**SCO6277 (Epoxide hydrolase) in Streptomyces coelicolor**

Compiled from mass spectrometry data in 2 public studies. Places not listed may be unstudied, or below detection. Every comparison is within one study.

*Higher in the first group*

* Streptomyces coelicolor colonies grown on SFM agar; strain 2H1A vs wild type: 7.5-fold (n=3)
* Streptomyces coelicolor colonies grown on SFM agar; strain 2H1I vs wild type: 9-fold (n=3)
* Streptomyces coelicolor colonies grown on SFM agar; strain 8H1B vs wild type: 11-fold (n=3)
* Streptomyces coelicolor colonies grown on SFM agar; strain 9H1A vs wild type: 17-fold (n=3)
* Streptomyces coelicolor colonies grown on SFM agar; strain 9H1B vs wild type: 8.9-fold (n=3)

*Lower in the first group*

* mycelium of Streptomyces coelicolor M1152 from batch fermentations vs mycelium of Streptomyces coelicolor M145 from batch fermentations; M1152 vs M145 at 33 h after inoculation: 20-fold (n=3)